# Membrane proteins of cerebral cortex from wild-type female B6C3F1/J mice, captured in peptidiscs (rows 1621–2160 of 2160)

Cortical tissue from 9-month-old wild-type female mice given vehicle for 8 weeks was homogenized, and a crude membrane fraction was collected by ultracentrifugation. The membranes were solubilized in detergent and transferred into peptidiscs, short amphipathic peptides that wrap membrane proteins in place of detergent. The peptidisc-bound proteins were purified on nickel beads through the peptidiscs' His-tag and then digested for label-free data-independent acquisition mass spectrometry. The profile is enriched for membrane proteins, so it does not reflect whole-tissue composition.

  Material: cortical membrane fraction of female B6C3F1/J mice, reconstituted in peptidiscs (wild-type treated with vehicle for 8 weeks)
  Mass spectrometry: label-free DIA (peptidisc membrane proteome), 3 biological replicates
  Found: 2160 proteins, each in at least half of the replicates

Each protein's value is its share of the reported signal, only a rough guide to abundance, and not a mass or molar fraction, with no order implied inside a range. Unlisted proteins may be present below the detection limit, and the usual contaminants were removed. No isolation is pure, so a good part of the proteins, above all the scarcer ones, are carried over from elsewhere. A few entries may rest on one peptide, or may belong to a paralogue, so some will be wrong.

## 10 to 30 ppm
2900026A02Rik (RIKEN cDNA 2900026A02 gene); A230072I06Rik (RIKEN cDNA A230072I06 gene); Abca2 (ATP-binding cassette sub-family A member 2); Abca7 (ATP-binding cassette sub-family A member 7); Acaca (Acetyl-CoA carboxylase 1); Actbl2 (Beta-actin-like protein 2); Adam10 (Disintegrin and metalloproteinase domain-containing protein 10); Adcy8 (Adenylate cyclase type 8); Adpgk (ADP-dependent glucokinase); Adrm1 (Proteasomal ubiquitin receptor ADRM1); Agpat5 (1-acyl-sn-glycerol-3-phosphate acyltransferase epsilon); Agrn (Agrin); Ahcy (Adenosylhomocysteinase); Ak5 (Adenylate kinase isoenzyme 5); Akap7 (A-kinase anchor protein 7 isoform alpha); Alkal1 (ALK and LTK ligand 1); Amfr (E3 ubiquitin-protein ligase AMFR); Anapc5 (Anaphase-promoting complex subunit 5); Anks1b (Ankyrin repeat and sterile alpha motif domain-containing protein 1B); Aoc3 (Amine oxidase [copper-containing] 3); Ap3s1 (AP-3 complex subunit sigma-1); Apba1 (Amyloid-beta A4 precursor protein-binding family A member 1); Arhgap26 (Rho GTPase-activating protein 26); Arhgap35 (Rho GTPase-activating protein 35); Arhgap44 (Rho GTPase-activating protein 44); Arl15 (ADP-ribosylation factor-like protein 15); Arxes1 (Adipocyte-related X-chromosome expressed sequence 1); Asic2 (Acid-sensing ion channel 2); Asphd1 (Aspartate beta-hydroxylase domain-containing protein 1).
Atg3 (Ubiquitin-like-conjugating enzyme ATG3); Atp2a1 (Sarcoplasmic/endoplasmic reticulum calcium ATPase 1); Atrn (Attractin); Avl9 (Late secretory pathway protein AVL9 homolog); Bcl2l1 (Bcl-2-like protein 1); Bnip3 (BCL2/adenovirus E1B 19 kDa protein-interacting protein 3); Brca1 (Breast cancer type 1 susceptibility protein homolog); Bri3bp (BRI3-binding protein); Btbd3 (BTB/POZ domain-containing protein 3); C2cd5 (C2 domain-containing protein 5); Cab39 (Calcium-binding protein 39); Cab39l (Calcium-binding protein 39-like); Capn1 (Calpain-1 catalytic subunit); Cbarp (Voltage-dependent calcium channel beta subunit-associated regulatory protein); Ccdc127 (Coiled-coil domain-containing protein 127); Ccdc136 (Coiled-coil domain-containing protein 136); Ccdc47 (PAT complex subunit CCDC47); Cdc42se2 (CDC42 small effector protein 2); Cdh10 (Cadherin-10); Celf2 (CUGBP Elav-like family member 2); Celf4 (CUGBP Elav-like family member 4); Cenpl (Centromere protein L); Chchd7 (Coiled-coil-helix-coiled-coil-helix domain-containing protein 7); Clasp2 (CLIP-associating protein 2); Clint1 (Clathrin interactor 1); Cmc1 (COX assembly mitochondrial protein homolog); Cnnm1 (Metal transporter CNNM1); Cnnm2 (Metal transporter CNNM2); Cntnap4 (Contactin-associated protein-like 4).
Commd2 (COMM domain-containing protein 2); Comt (Catechol O-methyltransferase); Cops7a (COP9 signalosome complex subunit 7a); Cpne7 (Copine-7); Crtac1 (Cartilage acidic protein 1); Cryzl2 (Quinone oxidoreductase-like protein 2); Csnk1d/Csnk1e (Casein kinase I isoform delta); Ctsb (Cathepsin B); Ctss (Cathepsin S); Cttnbp2 (Cortactin-binding protein 2); Cul2 (Cullin-2); Cul3 (Cullin-3); Cxadr (Coxsackievirus and adenovirus receptor homolog); Cyp4a12a (Cytochrome P450 4A12A); Cyp8b1 (7-alpha-hydroxycholest-4-en-3-one 12-alpha-hydroxylase); Daglb (Diacylglycerol lipase-beta); Dctn3 (Dynactin subunit 3); Dctn4 (Dynactin subunit 4); Dctn5 (Dynactin subunit 5); Ddhd1 (Phospholipase DDHD1); Ddhd2 (Triacylglycerol hydrolase DDHD2); Ddx3x (ATP-dependent RNA helicase DDX3X); Dhrs7 (Dehydrogenase/reductase SDR family member 7); Dnaja4 (DnaJ homolog subfamily A member 4); Dner (Delta and Notch-like epidermal growth factor-related receptor); Dpy19l1 (Protein C-mannosyl-transferase DPY19L1); Dync1li2 (Cytoplasmic dynein 1 light intermediate chain 2); E2f4 (Transcription factor E2F4); Eif3b (Eukaryotic translation initiation factor 3 subunit B).
Eif3h (Eukaryotic translation initiation factor 3 subunit H); Eif4g2 (Eukaryotic translation initiation factor 4 gamma 2); Elfn1 (Protein ELFN1); Elmod1 (ELMO domain-containing protein 1); Emd (Emerin); Epha5 (Ephrin type-A receptor 5); Erlec1 (Endoplasmic reticulum lectin 1); Esyt2 (Extended synaptotagmin-2); Exoc4 (Exocyst complex component 4); FAM120A (Constitutive coactivator of PPAR-gamma-like protein 1); Fis1 (Mitochondrial fission 1 protein); Fscn1 (Fascin); Fundc1 (FUN14 domain-containing protein 1); Fyn (Tyrosine-protein kinase Fyn); Fzd7 (Frizzled-7); G3bp1 (Ras GTPase-activating protein-binding protein 1); G6pdx (Glucose-6-phosphate 1-dehydrogenase X); Gabra2 (Gamma-aminobutyric acid receptor subunit alpha-2); Gak (Cyclin-G-associated kinase); Gba2 (Non-lysosomal glucosylceramidase); Gcc2 (GRIP and coiled-coil domain-containing protein 2); Gdpd5 (Glycerophosphodiester phosphodiesterase domain-containing protein 5); Gid8 (Glucose-induced degradation protein 8 homolog); Gmpr (GMP reductase 1); Golga7 (Golgin subfamily A member 7); Golt1b (Vesicle transport protein GOT1B); Gpc5 (Glypican-5); Gpc6 (Glypican-6); Grm4 (Metabotropic glutamate receptor 4).
Gsk3a (Glycogen synthase kinase-3 alpha); Gstm5 (Glutathione S-transferase Mu 5); Hapln2 (Hyaluronan and proteoglycan link protein 2); Hexb (Beta-hexosaminidase subunit beta); Hgs (Hepatocyte growth factor-regulated tyrosine kinase substrate); Hm13 (Signal peptide peptidase); Hnrnpa1 (Heterogeneous nuclear ribonucleoprotein A1); Hspa2 (Heat shock-related 70 kDa protein 2); Htra1 (Serine protease HTRA1); Htt (Huntingtin); Igtp (Immunity-related GTPase family M protein 3); Ilf3 (Interleukin enhancer-binding factor 3); Iqsec1 (IQ motif and SEC7 domain-containing protein 1); Islr2 (Immunoglobulin superfamily containing leucine-rich repeat protein 2); Itga7 (Integrin alpha-7); Jam2 (Junctional adhesion molecule B); Kbtbd11 (Kelch repeat and BTB domain-containing protein 11); Kcnab1 (Voltage-gated potassium channel subunit beta-1); Kcnh1 (Voltage-gated delayed rectifier potassium channel KCNH1); Kcnip2 (A-type potassium channel modulatory protein KCNIP2); Kif14/Stard9/Kif9 (Kinesin-like protein KIF14); Kif5b (Kinesin-1 heavy chain); Kifc1 (Kinesin-like protein KIFC1); Kit (Mast/stem cell growth factor receptor Kit); Klc2 (Kinesin light chain); Lamtor1 (Ragulator complex protein LAMTOR1); Lamtor3 (Ragulator complex protein LAMTOR3); Lpar1 (Lysophosphatidic acid receptor 1); Lrfn1 (Leucine-rich repeat and fibronectin type III domain-containing protein 1).
Lrrtm1 (Leucine-rich repeat transmembrane neuronal protein 1); Lrrtm2 (Leucine-rich repeat transmembrane neuronal protein 2); Ly6e (Lymphocyte antigen 6E); Lypla2 (Acyl-protein thioesterase 2); Macf1 (Microtubule-actin cross-linking factor 1, isoforms 1/2/3/4); Map2k4 (Dual specificity mitogen-activated protein kinase kinase 4); Mat2a (S-adenosylmethionine synthase isoform type-2); Mdga2 (MAM domain-containing glycosylphosphatidylinositol anchor protein 2); Meak7 (MTOR-associated protein MEAK7); Mertk (Tyrosine-protein kinase Mer); Mlf2 (Myeloid leukemia factor 2); Mtfp1 (Mitochondrial fission process protein 1); Mxd4 (Max dimerization protein 4); Myl12b (Myosin regulatory light chain 12B); Nedd4 (E3 ubiquitin-protein ligase NEDD4); Nell2 (Protein kinase C-binding protein NELL2); Nherf2 (Na(+)/H(+) exchange regulatory cofactor NHE-RF2); Nipa1 (Magnesium transporter NIPA1); Nlrx1 (NLR family member X1); Noct (Nocturnin); Ntng2 (Netrin-G2); Nudcd3 (NudC domain-containing protein 3); Numb (Protein numb homolog); Oplah (5-oxoprolinase); Osbp (Oxysterol-binding protein 1); Osbpl2 (Oxysterol-binding protein-related protein 2); P2ry10 (Putative P2Y purinoceptor 10); Pacsin3 (Protein kinase C and casein kinase II substrate protein 3); Padi2 (Protein-arginine deiminase type-2).
Paics (Bifunctional phosphoribosylaminoimidazole carboxylase/phosphoribosylaminoimidazole succinocarboxamide synthetase); Pcdh9 (Protocadherin 9); Pcmt1 (Protein-L-isoaspartate(D-aspartate) O-methyltransferase); Pdx1 (Pancreas/duodenum homeobox protein 1); Pef1 (Peflin); Per1 (Period circadian protein homolog 1); Pgrmc2 (Membrane-associated progesterone receptor component 2); Phactr1 (Phosphatase and actin regulator 1); Plxnd1 (Plexin-D1); Pold2 (DNA polymerase delta subunit 2); Ppfia3 (Liprin-alpha-3); Ppid (Peptidyl-prolyl cis-trans isomerase D); Ppp1r21 (Protein phosphatase 1 regulatory subunit 21); Prkaa1 (5'-AMP-activated protein kinase catalytic subunit alpha-1); Prkcd (Protein kinase C delta type); Prmt5 (Protein arginine N-methyltransferase 5); Prpsap2 (Phosphoribosyl pyrophosphate synthase-associated protein 2); Psd3 (PH and SEC7 domain-containing protein 3); Psmd4 (26S proteasome non-ATPase regulatory subunit 4); Ptbp2 (Polypyrimidine tract-binding protein 2); Ptdss2 (Phosphatidylserine synthase 2); Ptk2b (Protein-tyrosine kinase 2-beta); Ptpmt1 (Phosphatidylglycerophosphatase and protein-tyrosine phosphatase 1); Pycr3 (Pyrroline-5-carboxylate reductase 3); Rab31 (Ras-related protein Rab-31); Rab4b (Ras-related protein Rab-4B); Rack1 (Small ribosomal subunit protein RACK1); Rap1gap2 (Rap1 GTPase-activating protein 2); Rapgef2 (Rap guanine nucleotide exchange factor 2).
Rapgef4 (Rap guanine nucleotide exchange factor 4); Rapgef5 (Rap guanine nucleotide exchange factor 5); Rasa3 (Ras GTPase-activating protein 3); Rcn2 (Reticulocalbin-2); Rell2 (RELT-like protein 2); Retreg2 (Reticulophagy regulator 2); Rexo1 (RNA exonuclease 1 homolog); Rgs17 (Regulator of G-protein signaling 17); Rgs6 (Regulator of G-protein signaling 6); Rilpl1 (RILP-like protein 1); Rmnd5a (E3 ubiquitin-protein ligase RMND5A); Rnf121 (E3 ubiquitin ligase Rnf121); Robo2 (Roundabout homolog 2); Romo1 (Reactive oxygen species modulator 1); Rpsa (Small ribosomal subunit protein uS2); Rptor (Regulatory-associated protein of mTOR); Rragd/Rragc (Ras-related GTP-binding protein D); Rtn4rl2 (Reticulon-4 receptor-like 2); Rundc3a (RUN domain-containing protein 3A); Runx2 (Runt-related transcription factor 2); Rusc1 (AP-4 complex accessory subunit RUSC1); Scfd1 (Sec1 family domain-containing protein 1); Sdf2l1 (Stromal cell-derived factor 2-like protein 1); Sec31a (Protein transport protein Sec31A); Sec61a1 (Protein transport protein Sec61 subunit alpha isoform 1); Selenot (Thioredoxin reductase-like selenoprotein T); Serinc1 (Serine incorporator 1); Serinc5 (Serine incorporator 5); Sf3b5 (Splicing factor 3B subunit 5).
Sh3gl1 (Endophilin-A2); Slc20a2 (Sodium-dependent phosphate transporter 2); Slc50a1 (Sugar transporter SWEET1); Slc7a2 (Cationic amino acid transporter 2); Slc7a3 (Cationic amino acid transporter 3); Snph (Syntaphilin); Snrpa (U1 small nuclear ribonucleoprotein A); Snrpg (Small nuclear ribonucleoprotein G); Snrpn (Small nuclear ribonucleoprotein-associated protein N); Snta1 (Alpha-1-syntrophin); Snx1 (Sorting nexin-1); Snx27 (Sorting nexin-27); Sorcs2 (VPS10 domain-containing receptor SorCS2); Sorl1 (Sortilin-related receptor); Spag9 (C-Jun-amino-terminal kinase-interacting protein 4); Sphk2 (Sphingosine kinase 2); Srp54 (Signal recognition particle subunit SRP54); Steap3 (Metalloreductase STEAP3); Stk39 (STE20/SPS1-related proline-alanine-rich protein kinase); Stx3 (Syntaxin-3); Stx4 (Syntaxin-4); Susd2 (Sushi domain-containing protein 2); Syngap1 (Ras/Rap GTPase-activating protein SynGAP); Syt5 (Synaptotagmin-5); Taar1 (Trace amine-associated receptor 1); Tagln3 (Transgelin-3); Tapt1 (Transmembrane anterior posterior transformation protein 1); Tdrkh (Tudor and KH domain-containing protein); Tenm4 (Teneurin-4).
Timm44 (Mitochondrial import inner membrane translocase subunit TIM44); Tmeff1 (Tomoregulin-1); Tmem120a (Transmembrane protein 120A); Tmem121b (Transmembrane protein 121B); Tmem126a (Transmembrane protein 126A); Tmem132b (Transmembrane protein 132B); Tmem132e (Transmembrane protein 132E); Tmem19 (Transmembrane protein 19); Tmem63c (Osmosensitive cation channel TMEM63C); Tmod2 (Tropomodulin-2); Tnik (Traf2 and NCK-interacting protein kinase); Tpd52l2 (Tumor protein D54); Trappc2 (Trafficking protein particle complex subunit 2); Trappc2l (Trafficking protein particle complex subunit 2-like protein); Tubg2/Tubg1 (Tubulin gamma-2 chain); Twf2 (Twinfilin-2); Tyro3 (Tyrosine-protein kinase receptor TYRO3); Ube2m (NEDD8-conjugating enzyme Ubc12); Ubl4a (Ubiquitin-like protein 4A); Ubr4 (E3 ubiquitin-protein ligase UBR4); Vac14 (Protein VAC14 homolog); Vamp3 (Vesicle-associated membrane protein 3); Vamp4 (Vesicle-associated membrane protein 4); Vcpip1 (Deubiquitinating protein VCPIP1); Vgf (Neurosecretory protein VGF); Vkorc1 (Vitamin K epoxide reductase complex subunit 1); Vmp1 (Vacuole membrane protein 1); Vps4b (Vacuolar protein sorting-associated protein 4B); Vps51 (Vacuolar protein sorting-associated protein 51 homolog).
Wdr47 (WD repeat-containing protein 47); Wdr77 (Methylosome protein WDR77); Wwox (WW domain-containing oxidoreductase); Yif1b (Protein YIF1B); Yipf5 (Protein YIPF5); Zdhhc17 (Palmitoyltransferase ZDHHC17); Zdhhc5 (Palmitoyltransferase ZDHHC5); Zfyve1 (Zinc finger FYVE domain-containing protein 1).

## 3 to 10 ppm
Abcb6 (ATP-binding cassette sub-family B member 6); Abhd14b (Putative protein-lysine deacylase ABHD14B); Abhd17b (Alpha/beta hydrolase domain-containing protein 17B); Abraxas2 (BRISC complex subunit Abraxas 2); Acp1 (Low molecular weight phosphotyrosine protein phosphatase); Actl6b (Actin-like protein 6B); Adgrb1 (Adhesion G protein-coupled receptor B1); Adsl (Adenylosuccinate lyase); Aldh3b1 (Aldehyde dehydrogenase family 3 member B1); Anxa11 (Annexin A11); Ap1s1 (AP-1 complex subunit sigma-1A); Ap3s2 (AP-3 complex subunit sigma-2); Aplp2 (Amyloid-like protein 2); Aqp1 (Aquaporin-1); Arfgef3 (Brefeldin A-inhibited guanine nucleotide-exchange protein 3); Arfip2 (Arfaptin-2).
Arhgef7 (Rho guanine nucleotide exchange factor 7); Astn2 (Astrotactin-2); Atg5 (Autophagy protein 5); Atic (Bifunctional purine biosynthesis protein ATIC); Atp1a4 (Sodium/potassium-transporting ATPase subunit alpha-4); Bace1 (Beta-secretase 1); Bltp3b (Bridge-like lipid transfer protein family member 3B); Borcs5 (BLOC-1-related complex subunit 5); Bsnd (Barttin); Btbd17 (BTB/POZ domain-containing protein 17); C1qtnf4 (Complement C1q tumor necrosis factor-related protein 4); C2cd4c (C2 calcium-dependent domain-containing protein 4C); Camlg (Guided entry of tail-anchored proteins factor CAMLG); Cbr1 (Carbonyl reductase [NADPH] 1); Cbr4 (3-oxoacyl-[acyl-carrier-protein] reductase); Cd44 (CD44 antigen).
Cdh12 (Cadherin-12); Cers1 (Ceramide synthase 1); Clcc1 (Chloride channel CLIC-like protein 1); Clstn3 (Calsyntenin-3); Cnot1 (CCR4-NOT transcription complex subunit 1); Commd6 (COMM domain-containing protein 6); Cope (Coatomer subunit epsilon); Cops5 (COP9 signalosome complex subunit 5); Cul1 (Cullin-1); Cxcl11 (C-X-C motif chemokine); Daam2 (Disheveled-associated activator of morphogenesis 2); Dctn6 (Dynactin subunit 6); Ddx6 (Probable ATP-dependent RNA helicase DDX6); Degs1 (Sphingolipid delta(4)-desaturase DES1); Dennd11 (DENN domain-containing protein 11); Dnajb14 (DnaJ homolog subfamily B member 14).
Dnajc10 (DnaJ homolog subfamily C member 10); Ecpas (Proteasome adapter and scaffold protein ECM29); Eif2b2 (Translation initiation factor eIF2B subunit beta); Eif2b5 (Translation initiation factor eIF2B subunit epsilon); Eif2s1 (Eukaryotic translation initiation factor 2 subunit 1); Eif3e (Eukaryotic translation initiation factor 3 subunit E); Eif4e (Eukaryotic translation initiation factor 4E); Eif4g3 (Eukaryotic translation initiation factor 4 gamma 3); Eml2 (Echinoderm microtubule-associated protein-like 2); Enpp4 (Bis(5'-adenosyl)-triphosphatase enpp4); Ephb2 (Ephrin type-B receptor 2); Fads1 (Acyl-CoA (8-3)-desaturase); Fam3c (Protein FAM3C); Fbxl16 (F-box/LRR-repeat protein 16); Fbxl20 (F-box/LRR-repeat protein 20); Flrt2 (Leucine-rich repeat transmembrane protein FLRT2).
Gorasp2 (Golgi reassembly-stacking protein 2); Gpx1 (Glutathione peroxidase 1); Gpx6 (Glutathione peroxidase 6); Gsn (Gelsolin); Hdac6 (Protein deacetylase HDAC6); Hdlbp (Vigilin); Hectd3 (E3 ubiquitin-protein ligase HECTD3); Hhatl (Protein-cysteine N-palmitoyltransferase HHAT-like protein); Hip1 (Huntingtin-interacting protein 1); Hip1r (Huntingtin-interacting protein 1-related protein); Hk2 (Hexokinase-2); Hk3 (Hexokinase-3); Hsd17b7 (3-keto-steroid reductase/17-beta-hydroxysteroid dehydrogenase 7); Hsd17b8 ((3R)-3-hydroxyacyl-CoA dehydrogenase); Iars (Isoleucine-tRNA synthetase); Igsf3 (Immunoglobulin superfamily member 3).
Igsf9b (Protein turtle homolog B); Il17ra (Interleukin-17 receptor A); Impa1 (Inositol monophosphatase 1); Impact (Protein IMPACT); Insr (Insulin receptor); Itga3 (Integrin alpha-3); Jagn1 (Protein jagunal homolog 1); Kifap3 (Kinesin-associated protein 3); Klhl22 (Kelch-like protein 22); Klk1b24 (Kallikrein 1-related peptidase b24); Lamb2 (Laminin subunit beta-2); Lman2l (VIP36-like protein); Mab21L3 (Protein mab-21-like 3); Mageb18 (Melanoma-associated antigen B18); Marcksl1 (MARCKS-related protein); Mat2b (Methionine adenosyltransferase 2 subunit beta).
Mcoln1 (Mucolipin-1); Mfge8 (Lactadherin); Mgrn1 (E3 ubiquitin-protein ligase MGRN1); Mob4 (MOB-like protein phocein); Myo18a (Unconventional myosin-XVIIIa); Nat14 (Probable N-acetyltransferase 14); Ncbp1 (Nuclear cap-binding protein subunit 1); Ndfip2 (NEDD4 family-interacting protein 2); Ndufv3 (Complex I-9kD); Necap1 (Adaptin ear-binding coat-associated protein 1); Nedd4l (E3 ubiquitin-protein ligase NEDD4-like); Nf1 (Neurofibromin); Nit1 (Deaminated glutathione amidase); Npepps (Puromycin-sensitive aminopeptidase); Nrp2 (Neuropilin-2); Odr4 (Protein odr-4 homolog).
Pabpc1 (Polyadenylate-binding protein 1); Pclo (Protein piccolo); Pde4b (Phosphodiesterase); Picalm (Phosphatidylinositol-binding clathrin assembly protein); Pigt (GPI-anchor transamidase component PIGT); Pitpnc1 (Cytoplasmic phosphatidylinositol transfer protein 1); Pitpnm2 (Membrane-associated phosphatidylinositol transfer protein 2); Plcl2 (Inactive phospholipase C-like protein 2); Plpp6 (Polyisoprenoid diphosphate/phosphate phosphohydrolase PLPP6); Plppr3 (Phospholipid phosphatase-related protein type 3); Plxnc1 (Plexin-C1); Pon2 (Serum paraoxonase/arylesterase 2); Ppm1l (Protein phosphatase 1L); Ppp1ca (Serine/threonine-protein phosphatase PP1-alpha catalytic subunit); Ppp1r1b (Protein phosphatase 1 regulatory subunit 1B); Prkab2 (5'-AMP-activated protein kinase subunit beta-2).
Prkcsh (Glucosidase 2 subunit beta); Prkg2 (cGMP-dependent protein kinase); Prpf8 (Pre-mRNA-processing-splicing factor 8); Psmd8 (26S proteasome non-ATPase regulatory subunit 8); Pycr2 (Pyrroline-5-carboxylate reductase 2); Rab23 (Ras-related protein Rab-23); Rab8a (Ras-related protein Rab-8A); Rabl6 (Rab-like protein 6); Rap1gap (Rap1 GTPase-activating protein 1); Rasgef1c (Ras-GEF domain-containing family member 1C); Rer1 (Protein RER1); Retreg3 (Reticulophagy regulator 3); Ric8a (Chaperone Ric-8A); Rnase1 (Ribonuclease pancreatic); Rnf122 (RING finger protein 122); Rnf170 (E3 ubiquitin-protein ligase RNF170).
Rpl12 (Large ribosomal subunit protein uL11); Rpl19 (Large ribosomal subunit protein eL19); Rpl32 (Large ribosomal subunit protein eL32); Rps10 (Small ribosomal subunit protein eS10); Rps15 (Small ribosomal subunit protein uS19); Rragb/Rraga (Ras-related GTP-binding protein B); Rtn4rl1 (Reticulon-4 receptor-like 1); Safb (Scaffold attachment factor B1); Scg5 (Neuroendocrine protein 7B2); Sdc4 (Syndecan-4); Sdf2 (Stromal cell-derived factor 2); Sez6 (Seizure protein 6); Sez6l (Seizure 6-like protein); Sgpp1 (Sphingosine-1-phosphate phosphatase 1); Sgsm1 (Small G protein signaling modulator 1); Sh3glb1 (Endophilin-B1).
Shisa7 (Protein shisa-7); Slc13a5 (Na(+)/citrate cotransporter); Slc22a21 (Solute carrier family 22 member 21); Slc23a2 (Solute carrier family 23 member 2); Slc5a7 (High affinity choline transporter 1); Slc8a3 (Sodium/calcium exchanger 3); Slco3a1 (Solute carrier organic anion transporter family member 3A1); Smap1 (Stromal membrane-associated protein 1); Snapin (SNARE-associated protein Snapin); Snca/Sncb (Alpha-synuclein); Snd1 (Staphylococcal nuclease domain-containing protein 1); Snrnp200 (U5 small nuclear ribonucleoprotein 200 kDa helicase); Sorcs3 (VPS10 domain-containing receptor SorCS3); Srgap2 (SLIT-ROBO Rho GTPase-activating protein 2); Srgap3 (SLIT-ROBO Rho GTPase-activating protein 3); Srsf2 (Serine/arginine-rich splicing factor 2).
Strada (STE20-related kinase adapter protein alpha); Strap (Serine-threonine kinase receptor-associated protein); Syt17 (Synaptotagmin-17); Taf1 (Transcription initiation factor TFIID subunit 1); Tas2r3 (Taste receptor type 2 member 3); Tex264 (Testis-expressed protein 264 homolog); Timm23 (Mitochondrial import inner membrane translocase subunit Tim23); Tlcd4 (TLC domain-containing protein 4); Tln1 (Talin-1); Tmbim6 (Tropomyosin alpha-3 chain); Tmeff2 (Tomoregulin-2); Tmem106b (Transmembrane protein 106B); Tmem143 (Transmembrane protein 143); Tmem160 (Transmembrane protein 160); Tmem222 (Transmembrane protein 222); Tmem47 (Transmembrane protein 47).
Tmub1 (Transmembrane and ubiquitin-like domain-containing protein 1); Tpm1 (Tropomyosin alpha-1 chain); Trhde (Thyrotropin-releasing hormone-degrading ectoenzyme); Trim32 (E3 ubiquitin-protein ligase TRIM32); Tsc1 (Hamartin); Ufsp2 (Ufm1-specific protease 2); Usp32 (Ubiquitin carboxyl-terminal hydrolase 32); Vars1 (Valine--tRNA ligase); Vps33a (Vacuolar protein sorting-associated protein 33A); Vps50 (Syndetin); Ypel5 (Protein yippee-like 5).

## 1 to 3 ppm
Adgrb3 (Adhesion G protein-coupled receptor B3); Ankrd63 (Ankyrin repeat domain-containing protein 63); Arcn1 (Coatomer subunit delta); Babam2 (BRISC and BRCA1-A complex member 2); Cdc37 (Hsp90 co-chaperone Cdc37); Cyp4f14 (Leukotriene-B4 omega-hydroxylase 3); Cyria (CYFIP-related Rac1 interactor A); Ddrgk1 (DDRGK domain-containing protein 1); Ehd1 (EH domain-containing protein 1); Elmo2 (Engulfment and cell motility protein 2); Ermn (Ermin); Gart (Trifunctional purine biosynthetic protein adenosine-3); Gprin3 (G protein-regulated inducer of neurite outgrowth 3).
Grn (Progranulin); Lrrc47 (Leucine-rich repeat-containing protein 47); Lrrn1 (Leucine-rich repeat neuronal protein 1); Maea (E3 ubiquitin-protein transferase MAEA); Mcts2/Mcts1 (Malignant T-cell-amplified sequence 2); Mtmr9 (Myotubularin-related protein 9); Npdc1 (Neural proliferation differentiation and control protein 1); Nrbp2 (Nuclear receptor-binding protein 2); Nyx (Nyctalopin); Pcdh7 (Protocadherin 7); Pcdhgc5 (Pcdhgc5 protein); Ppp6r1 (Serine/threonine-protein phosphatase 6 regulatory subunit 1); Rab11fip5 (Rab11 family-interacting protein 5).
Rnf150 (RING finger protein 150); Rnpc3 (RNA-binding region-containing protein 3); Sft2d2 (Vesicle transport protein SFT2B); Srp19 (Signal recognition particle 19 kDa protein); U2af1 (Splicing factor U2AF 35 kDa subunit); Wt1 (Wilms tumor protein homolog).

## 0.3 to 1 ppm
Arfgef2 (Brefeldin A-inhibited guanine nucleotide-exchange protein 2); Brsk1 (Serine/threonine-protein kinase BRSK1); Brsk2 (Serine/threonine-protein kinase BRSK2); Pcnx3 (Pecanex-like protein 3); Sf3a2 (Splicing factor 3A subunit 2).

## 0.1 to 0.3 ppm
Gm42517 (Predicted gene 42517).

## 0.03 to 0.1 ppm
Cracdl (Capping protein-inhibiting regulator of actin-like).